ATP-grasp domain-containing protein (PA1944) in Pseudomonas aeruginosa

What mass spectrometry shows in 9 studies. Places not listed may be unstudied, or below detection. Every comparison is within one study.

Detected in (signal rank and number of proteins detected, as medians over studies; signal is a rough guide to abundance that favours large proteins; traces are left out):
cultured cells: #1500 of 3800 (5 studies, 900 to 1800)
cultured cells (Pseudomonas aeruginosa with Pseudomonas phage WCHPA-P1): #2000 of 3400 (1 study)
cultured cells (Pseudomonas aeruginosa with Pseudomonas phage phiKZ): #1900 of 3000 (2 studies, 1800 to 2000)

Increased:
Pseudomonas aeruginosa clinical isolate LESB58 grown in cation-adjusted Mueller-Hinton broth | carbenicillin (4 h) vs untreated 4 h control | 2.1× (n=4)
Pseudomonas aeruginosa cultured in LB medium to early stationary phase | oxaborole-resistant mutant 5 vs wild type | 2× (n=4)
Pseudomonas aeruginosa cultured in LB medium to early stationary phase | oxaborole-resistant mutant 7 vs wild type | 2.1× (n=4)
Pseudomonas aeruginosa cultured in LB medium to early stationary phase | oxaborole-resistant mutant 10 vs wild type | 1.7× (n=4)
Pseudomonas aeruginosa cultured in LB medium to early stationary phase | oxaborole-resistant mutant 11 vs wild type | 1.9× (n=4)